## ylbC, Uncharacterized membrane protein YlbC, Bacillus subtilis

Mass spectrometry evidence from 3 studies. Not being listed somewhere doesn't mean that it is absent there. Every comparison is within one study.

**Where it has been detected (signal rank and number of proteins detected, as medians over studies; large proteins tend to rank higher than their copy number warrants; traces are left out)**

- spores: no. 870 of 1300 (1 study)
- pellicle biofilm: no. 1500 of 2500 (1 study)
- cultured cells: no. 1400 of 2200 (1 study)

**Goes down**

- pellicle biofilm of Bacillus subtilis NCIB 3610 | 20 h vs 8 h of biofilm growth | 2x (n=3)
- pellicle biofilm of Bacillus subtilis NCIB 3610 | 32 h vs 8 h of biofilm growth | 2x (n=3)